**Mus musculus Probable inactive serine protease 37 (Prss37)**

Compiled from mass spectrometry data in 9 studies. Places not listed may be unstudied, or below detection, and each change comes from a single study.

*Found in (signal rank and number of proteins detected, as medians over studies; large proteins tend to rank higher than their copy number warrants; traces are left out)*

- testis: no. 1900 of 5500 (4 studies, 1300 to 3100)
- round spermatids: no. 2300 of 6100 (2 studies, 1700 to 2900)

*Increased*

- mouse EPP2 pancreatic cancer cells with doxycycline-induced Cas9; 50 nM rapamycin (40 h) vs DMSO in control cells: 3.5-fold (n=5)
- sorted male germ cells from mouse testis; round spermatids vs late diplotene spermatocytes: 53-fold (n=3)

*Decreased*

- sorted male germ cells from mouse testis; early pachytene vs zygotene spermatocytes: 1.9-fold (n=3)
- testes of adult mice; Mov10l1 conditional knockout vs littermate control: 54-fold (n=5)
- testis of six-week-old male C57 mice; NHWD870 (4 mg/kg, 3 weeks) vs untreated: 1.5-fold (n=3)

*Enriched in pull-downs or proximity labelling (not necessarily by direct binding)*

- anti-GFP pull-downs from testis of mice vs anti-GFP pull-downs from testis of pAcr-EGFP transgenic mice; PRSS37-EGFP pull-down vs EGFP alone: quantified only in PRSS37-EGFP (n=3)